== THRAP3 Thyroid hormone receptor associated protein 3, Bos taurus ==

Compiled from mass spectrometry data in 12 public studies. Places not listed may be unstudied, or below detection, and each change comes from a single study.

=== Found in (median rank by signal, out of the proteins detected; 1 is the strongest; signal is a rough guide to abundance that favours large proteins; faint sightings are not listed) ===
  MDBK cells | #280 of 3100 (1 study)
  MDBK cells (Bos taurus with Caprine alphaherpesvirus 1) | #280 of 3100 (1 study)
  myoblasts | #480 of 4800 (1 study)
  anterior pituitary | #600 of 3800 (1 study)
  testis | #640 of 4400 (1 study)
  granulosa cells | #700 of 4100 (1 study)
  arcuate nucleus | #920 of 4300 (1 study)
  blastocyst | #710 of 2200 (2 studies, 710 to 720)
  cumulus cells | #800 of 2100 (1 study)
  rumen epithelium | #1000 of 3000 (1 study)
  kidney | #1800 of 5200 (1 study)

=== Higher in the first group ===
  blastocyst vs 8-12 cell stage, in pools of 4 in vivo-developed embryos from Holstein donor cows: quantified only in blastocyst (n=4)